Title: CTHT_0055800 – Isocitrate dehydrogenase [NAD] subunit 1, mitochondrial, Chaetomium thermophilum [G0SC38]

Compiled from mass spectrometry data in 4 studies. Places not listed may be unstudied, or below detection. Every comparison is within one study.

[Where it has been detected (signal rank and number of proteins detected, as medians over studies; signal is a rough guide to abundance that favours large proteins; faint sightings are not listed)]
- cultured cells — no. 240 of 5000 (1 study)
- mycelium — no. 240 of 3700 (1 study)

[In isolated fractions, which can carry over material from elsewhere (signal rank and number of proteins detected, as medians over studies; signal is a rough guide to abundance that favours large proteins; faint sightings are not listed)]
- cultured cells, high-molecular-weight SEC fractions — no. 340 of 3000 (1 study)

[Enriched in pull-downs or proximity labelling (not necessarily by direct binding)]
- SND3-TwinStrep/CCDC47-FLAG pull-down vs wild-type control pull-down [anti-FLAG pull-downs from Chaetomium thermophilum membranes]: 2.4x (n=4)